== Homo sapiens Tumor susceptibility gene 101 protein (TSG101) (entries 1 to 230 of 923) ==

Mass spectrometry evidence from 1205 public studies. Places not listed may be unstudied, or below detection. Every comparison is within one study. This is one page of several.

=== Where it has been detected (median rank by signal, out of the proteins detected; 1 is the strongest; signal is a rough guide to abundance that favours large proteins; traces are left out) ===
- MCF7 and T47D cells [no. 600 of 7400 (1 study)]
- HFFF-TERT fibroblasts (Homo sapiens with human cytomegalovirus) [no. 580 of 5800 (1 study)]
- SNU-C5 cells (Homo sapiens with Escherichia coli) [no. 800 of 9100 (1 study)]
- SNU-C5 cells [no. 780 of 8000 (1 study)]
- iPSC-derived neuronal cells [no. 770 of 7600 (1 study)]
- MDA-MB-231-LM2 cells [no. 680 of 5600 (1 study)]
- seminal plasma [no. 290 of 780 (1 study)]
- synovial membrane [no. 900 of 7000 (1 study)]
- hippocampal graft (Homo sapiens with Mus musculus) [no. 980 of 7600 (1 study)]
- semen [no. 480 of 1800 (1 study)]
- mesangial cells [no. 960 of 6800 (1 study)]
- LNCaP AI cells [no. 990 of 6700 (1 study)]
- 2-cell embryo [no. 950 of 6100 (1 study)]
- LM2 cells [no. 1100 of 7400 (1 study)]
- lymphoma cell lines [no. 1200 of 9100 (1 study)]
- THP-1 macrophages (Homo sapiens with Vaccinia virus) [no. 1100 of 7200 (1 study)]
- colorectal cancer organoids [no. 990 of 6200 (3 studies, 610 to 1600)]
- MEL202 R625G-DEG cells [no. 1100 of 7900 (1 study)]
- 1BR3-hTERT cells [no. 1100 of 7400 (1 study)]
- germinal vesicle oocytes [no. 990 of 6000 (1 study)]
- testis [no. 990 of 5700 (1 study)]
- oocytes [no. 580 of 1900 (1 study)]
- coronary artery endothelial cells [no. 920 of 4700 (3 studies, 770 to 1800)]
- urine [no. 620 of 2000 (7 studies, 530 to 1300)]
- valve interstitial cells [no. 1200 of 7600 (1 study)]
- cancer cell lines [no. 1200 of 6900 (2 studies, 960 to 1400)]
- MAST109 cells [no. 1300 of 8700 (1 study)]
- KCNR cells [no. 1300 of 8700 (1 study)]
- MUTZ-3 cells [no. 940 of 4200 (1 study)]
- Mast97 cells [no. 1400 of 8700 (1 study)]
- skin-derived mast cells [no. 950 of 4100 (1 study)]
- iPSC-derived astrocytes (Homo sapiens with JC polyomavirus) [no. 1300 of 7600 (1 study)]
- kidney tubular epithelial cells [no. 1500 of 9200 (1 study)]
- skin organoid epidermis [no. 1300 of 7100 (1 study)]
- osteoblasts [no. 1300 of 7100 (1 study)]
- BEAS-2B cells [no. 1100 of 5100 (2 studies, 920 to 1300)]
- BT-474 cells [no. 1200 of 5800 (4 studies, 610 to 2100)]
- Calu-3 cells (Homo sapiens with Severe acute respiratory syndrome coronavirus 2) [no. 1300 of 7400 (4 studies, 1200 to 1400)]
- bone marrow reticulocytes [no. 650 of 1700 (1 study)]
- colon goblet cells [no. 1300 of 6800 (1 study)]
- NALM-6 cells [no. 1400 of 8100 (1 study)]
- jejunal enteroids [no. 1300 of 6700 (1 study)]
- 1321N1 cells [no. 1700 of 11000 (1 study)]
- placenta barrier model [no. 1300 of 7000 (1 study)]
- bronchoalveolar lavage fluid [no. 910 of 3300 (2 studies, 870 to 960)]
- telencephalic organoids [no. 1200 of 5900 (1 study)]
- HEK293 Flp-In cells [no. 1500 of 8400 (1 study)]
- skin dermal-epidermal junction [no. 480 of 920 (1 study)]
- iPSC-derived endothelial cells [no. 1300 of 6700 (1 study)]
- A549 cells (Homo sapiens with Simian adenovirus Y25 with Severe acute respiratory syndrome coronavirus 2) [no. 1300 of 6400 (1 study)]
- NCI-H1568 cells [no. 1400 of 7200 (1 study)]
- NB1 cells [no. 1500 of 8300 (2 studies, 1400 to 1600)]
- LS180 cells [no. 1700 of 11000 (1 study)]
- U-87 MG cells [no. 1400 of 7400 (3 studies, 1200 to 2100)]
- neuroepithelial stem cells [no. 930 of 3200 (1 study)]
- SK-N-SH cells (Homo sapiens with Severe acute respiratory syndrome coronavirus 2) [no. 1100 of 4600 (1 study)]
- TT cells [no. 1500 of 8100 (1 study)]
- KM12SM cells [no. 1400 of 6700 (1 study)]
- OE33 cells [no. 1100 of 4600 (2 studies, 990 to 1300)]
- stratum corneum [no. 990 of 3500 (1 study)]
- COR-L24 cells [no. 1500 of 8500 (1 study)]
- KM12C cells [no. 1400 of 6800 (1 study)]
- AC16 cells (Homo sapiens with Severe acute respiratory syndrome coronavirus 2) [no. 1100 of 4400 (1 study)]
- internal thoracic artery endothelial cells [no. 930 of 3000 (1 study)]
- TIG-3 cells [no. 1400 of 6700 (1 study)]
- HCT-15 cells [no. 1300 of 5900 (2 studies, 470 to 2200)]
- occipital artery [no. 1100 of 4200 (1 study)]
- GAMG cells [no. 1400 of 7000 (2 studies, 1100 to 1800)]
- MRC-5 cells (Homo sapiens with Simian adenovirus Y25 with Severe acute respiratory syndrome coronavirus 2) [no. 1300 of 5900 (1 study)]
- teratoma [no. 1000 of 3400 (1 study)]
- iPSC-derived neural cells [no. 1600 of 8300 (1 study)]
- neutrophils [no. 940 of 2900 (5 studies, 760 to 1200)]
- iPSC-derived dopaminergic neurons [no. 1600 of 8800 (1 study)]
- bone marrow plasma cells [no. 1200 of 4900 (2 studies, 880 to 1600)]
- medulloblastoma [no. 1600 of 7700 (2 studies, 1400 to 1700)]
- ARPE-19 cells [no. 1400 of 6600 (2 studies, 1400 to 1500)]
- GP2d cells [no. 1400 of 6200 (1 study)]
- kidney tubules [no. 1300 of 5000 (1 study)]
- microglia [no. 1500 of 7200 (1 study)]
- CA1 region of hippocampus [no. 1300 of 5300 (1 study)]
- organotypic epidermis [no. 1500 of 6700 (1 study)]
- pancreatic duct-like organoids [no. 1300 of 5200 (2 studies, 1000 to 1600)]
- OE19 cells [no. 1000 of 3200 (1 study)]
- bronchial epithelial cells [no. 1100 of 3700 (3 studies, 1000 to 2000)]
- reticulocytes [no. 620 of 1200 (1 study)]
- platelets [no. 1000 of 3300 (6 studies, 590 to 1600)]
- NCI-H660 cells [no. 1800 of 9500 (1 study)]
- midbrain organoids [no. 1200 of 4400 (2 studies, 1000 to 1400)]
- glioma stem cells [no. 1500 of 7000 (3 studies, 890 to 2100)]
- hTERT RPE-1 cells [no. 1500 of 7100 (3 studies, 1500 to 1800)]
- Calu-3 cells [no. 1600 of 7400 (2 studies, 1200 to 1900)]
- red blood cells [no. 530 of 840 (1 study)]
- SH-SY5Y cells [no. 1600 of 7500 (12 studies, middle half 1300 to 1800)]
- prefrontal cortex [no. 1700 of 8500 (1 study)]
- intestinal organoid monolayers (Homo sapiens with microbial community) [no. 1500 of 6300 (1 study)]
- liver sinusoidal endothelial cells [no. 1600 of 6800 (1 study)]
- double-positive cells [no. 1400 of 5800 (1 study)]
- Panc 10.05 cells [no. 1400 of 5500 (1 study)]
- differentiated neurons [no. 1100 of 3200 (1 study)]
- kidney tubulointerstitium [no. 1600 of 6800 (1 study)]
- K029A cells [no. 1500 of 6600 (1 study)]
- TEX cells [no. 1600 of 6800 (1 study)]
- LPS141 cells [no. 1600 of 6600 (1 study)]
- HUVEC [no. 1500 of 6300 (6 studies, 1300 to 2300)]
- SK-OV-3 cells [no. 1300 of 4400 (4 studies, 1200 to 1400)]
- endothelial cells [no. 1300 of 4300 (1 study)]
- cartilage chondrocytes [no. 1100 of 3100 (1 study)]
- medulloblastoma tumor [no. 1800 of 8300 (1 study)]
- limbal epithelial stem cells [no. 1200 of 4100 (1 study)]
- MRC-5 cells [no. 1300 of 4700 (2 studies)]
- pancreatic tumor [no. 1700 of 7600 (3 studies, 1600 to 2000)]
- foreskin fibroblasts [no. 1400 of 5100 (2 studies, 1200 to 1600)]
- SW1463 cells [no. 1800 of 8600 (1 study)]
- perirhinal cortex [no. 1400 of 4900 (1 study)]
- luminal progenitor cells [no. 1500 of 5800 (1 study)]
- SNU-387 cells [no. 1600 of 6300 (2 studies, 1200 to 1900)]
- interventricular septum [no. 1500 of 5400 (1 study)]
- induced neurons [no. 1600 of 6700 (4 studies, 1000 to 2500)]
- neural progenitor cells [no. 1600 of 6500 (4 studies, 1100 to 2300)]
- tear fluid [no. 1000 of 2700 (6 studies, 580 to 1200)]
- endothelial colony forming cells [no. 1800 of 8300 (1 study)]
- olfactory neuroepithelial cells [no. 1100 of 2900 (1 study)]
- hematopoietic stem cells [no. 1200 of 3500 (1 study)]
- WM239A cells [no. 1700 of 7200 (1 study)]
- cortical organoids [no. 1400 of 4900 (4 studies, 1100 to 1600)]
- articular chondrocytes [no. 1700 of 7200 (1 study)]
- fibroblasts (Homo sapiens with human cytomegalovirus) [no. 1600 of 6600 (1 study)]
- SKOV3-IP1 cells [no. 1600 of 6300 (1 study)]
- prostate cancer organoids [no. 1700 of 7100 (1 study)]
- A-498 cells [no. 1700 of 7400 (1 study)]
- OECM-1 cells [no. 1700 of 6700 (1 study)]
- SK-MEL-2 cells [no. 1600 of 6600 (1 study)]
- low-grade serous ovarian cancer cells [no. 1200 of 3400 (1 study)]
- HPAC cells [no. 1600 of 6100 (1 study)]
- adrenal gland [no. 1700 of 6900 (2 studies, 1600 to 1800)]
- cholangiocytes [no. 1800 of 7500 (1 study)]
- sperm [no. 1400 of 5000 (5 studies, 910 to 1900)]
- fibroblasts (Homo sapiens with Murine respirovirus) [no. 1800 of 7300 (1 study)]
- peripheral blood mononuclear cells [no. 1600 of 6100 (4 studies, 1300 to 2700)]
- trophectoderm-like cells [no. 1900 of 8600 (1 study)]
- neurons [no. 1600 of 5800 (1 study)]
- blood platelets [no. 1100 of 2600 (4 studies, 520 to 1300)]
- dermal lymphatic endothelial cells [no. 1400 of 4600 (1 study)]
- NIH:OVCAR-3 cells [no. 1500 of 4900 (1 study)]
- temporal artery [no. 1400 of 4200 (1 study)]
- AsPC-1 cells [no. 1500 of 5300 (2 studies, 1200 to 1900)]
- myotubes [no. 1200 of 3500 (2 studies, 990 to 1500)]
- astrocytes (Homo sapiens with Severe acute respiratory syndrome coronavirus 2) [no. 1600 of 5600 (1 study)]
- MDA-MB-468 cells [no. 1600 of 6200 (4 studies, 900 to 2500)]
- GSC456 glioblastoma stem cells [no. 1800 of 7000 (1 study)]
- osteosarcoma cells [no. 1800 of 7100 (1 study)]
- infrarenal aorta [no. 1000 of 2300 (1 study)]
- trophectoderm stem cells [no. 1200 of 3000 (1 study)]
- SK-MEL-28 cells [no. 2200 of 11000 (1 study)]
- HCT116 cells [no. 1600 of 5700 (29 studies, middle half 1500 to 1900)]
- A375 cells [no. 1600 of 6000 (13 studies, middle half 1600 to 2000)]
- glioblastoma cells [no. 1700 of 6400 (5 studies, 1200 to 2400)]
- BJ-5ta cells [no. 1700 of 6400 (1 study)]
- Hs 578T cells [no. 1600 of 5600 (2 studies, 1200 to 2000)]
- Flp-In 293 cells [no. 1900 of 7700 (1 study)]
- PSN1 cells [no. 2000 of 8900 (1 study)]
- IMR-90 cells [no. 1800 of 7500 (1 study)]
- hepatic stellate cells [no. 1700 of 6400 (1 study)]
- MD55A3 cells [no. 1900 of 7700 (1 study)]
- cultured cancer cells [no. 2000 of 8300 (1 study)]
- Purkinje cells [no. 1200 of 3400 (1 study)]
- 143B cells [no. 1400 of 4500 (1 study)]
- jejunal mucosa [no. 1700 of 6400 (1 study)]
- T47D cells [no. 1500 of 4800 (7 studies, 660 to 2500)]
- H4 cells [no. 1500 of 5100 (1 study)]
- craniopharyngioma [no. 1600 of 5300 (1 study)]
- blood neutrophils [no. 1300 of 3800 (9 studies, middle half 1200 to 1500)]
- esophagus [no. 1500 of 4600 (4 studies, 1100 to 1700)]
- Jurkat cells [no. 1700 of 6200 (17 studies, middle half 1500 to 2000)]
- cerebral organoids [no. 1600 of 5700 (8 studies, middle half 1500 to 1900)]
- SaOS-2 cells [no. 1800 of 7000 (1 study)]
- EGI-1 cells [no. 1700 of 5800 (1 study)]
- Huh7 cells (Homo sapiens with SARS coronavirus) [no. 1800 of 6500 (1 study)]
- IMR-32 cells [no. 1200 of 3200 (1 study)]
- tumor [no. 1700 of 6200 (1 study)]
- transplanted colon organoids [no. 1500 of 4700 (1 study)]
- glioblastoma stem cells [no. 1300 of 3400 (1 study)]
- astrocytes [no. 1400 of 4000 (3 studies, 1300 to 2600)]
- HFFF-TERT fibroblasts (Homo sapiens with Vaccinia virus) [no. 1800 of 6900 (2 studies, 1600 to 2100)]
- glomerulus [no. 1200 of 2900 (2 studies, 1100 to 1200)]
- astrocytes (Homo sapiens with Human immunodeficiency virus 1 with Severe acute respiratory syndrome coronavirus 2) [no. 1700 of 5600 (1 study)]
- MDA-MB-415 cells [no. 1400 of 4000 (1 study)]
- Ewing sarcoma cells [no. 1900 of 7300 (1 study)]
- AML cells [no. 1700 of 5800 (4 studies, 1000 to 2300)]
- keratinocytes [no. 1400 of 4100 (6 studies, 1300 to 2000)]
- SUM159PT cells [no. 1700 of 5600 (5 studies, 920 to 3700)]
- colon organoids [no. 1600 of 5400 (2 studies, 1500 to 1700)]
- coronary artery smooth muscle cells [no. 1300 of 3600 (2 studies, 1200 to 1400)]
- kidney endothelial cells [no. 2100 of 8500 (1 study)]
- nasal epithelium ALI culture [no. 1500 of 4300 (1 study)]
- RPE1 cells [no. 1400 of 3800 (4 studies, 1100 to 2300)]
- pancreatic neuroendocrine neoplasm [no. 1900 of 7000 (1 study)]
- epidermis of skin equivalent [no. 1400 of 3700 (1 study)]
- K562 cells [no. 1700 of 6000 (22 studies, middle half 1400 to 2400)]
- T-ALL cells [no. 1600 of 4800 (2 studies, 1200 to 1900)]
- pericytes [no. 1800 of 6500 (1 study)]
- HFFF-TERT fibroblasts [no. 1900 of 6900 (2 studies, 1500 to 2200)]
- iPSC-derived microglia [no. 1800 of 6500 (3 studies, 1700 to 3000)]
- pancreatic tumor epithelium [no. 1300 of 3200 (1 study)]
- iPSC-derived midbrain progenitor cells [no. 1800 of 6700 (1 study)]
- MFM223 and MDA-MB-231 cells [no. 1900 of 6900 (1 study)]
- neural stem cells [no. 2100 of 8400 (2 studies, 2000 to 2100)]
- podocytes [no. 1200 of 2900 (1 study)]
- Panc-1 cells [no. 1700 of 5900 (7 studies, 1100 to 2300)]
- bone marrow mesenchymal stem cells [no. 1700 of 5500 (2 studies, 1400 to 2000)]
- meibomian gland carcinoma cells [no. 1400 of 3800 (1 study)]
- LS1034 cells [no. 2000 of 7900 (1 study)]
- SW1990 cells [no. 1900 of 7000 (1 study)]
- urothelial cells [no. 2000 of 7500 (1 study)]
- PC-3 cells [no. 1800 of 6400 (9 studies, middle half 1600 to 2100)]
- pancreatic β-like cell spheroids [no. 1100 of 2400 (1 study)]
- dermal microvascular endothelial cells [no. 1900 of 6700 (2 studies, 1000 to 2700)]
- 293T cells (Homo sapiens with Severe acute respiratory syndrome coronavirus 2) [no. 2000 of 7600 (1 study)]
- lung endothelial cells [no. 2100 of 8500 (1 study)]
- EA.hy926 cells [no. 2000 of 7900 (2 studies, 1600 to 2500)]
- nasal epithelium ALI culture (Homo sapiens with Severe acute respiratory syndrome coronavirus 2) [no. 1500 of 4300 (1 study)]
- embryoid bodies [no. 2000 of 7200 (1 study)]
- cultured breast cell line [no. 1900 of 6900 (1 study)]
- cardiac endothelial cells [no. 2100 of 8400 (1 study)]
- MM.1S cells [no. 1700 of 5600 (8 studies, middle half 1700 to 2400)]
- stem cell-derived cardiomyocyte aggregates [no. 1500 of 4000 (1 study)]
- myoblasts [no. 1200 of 2700 (2 studies, 1000 to 1400)]
- blood [no. 1400 of 3400 (1 study)]
- HAP1 cells [no. 2000 of 7100 (11 studies, middle half 1600 to 2200)]
- HCCLM3 cells [no. 1800 of 5800 (1 study)]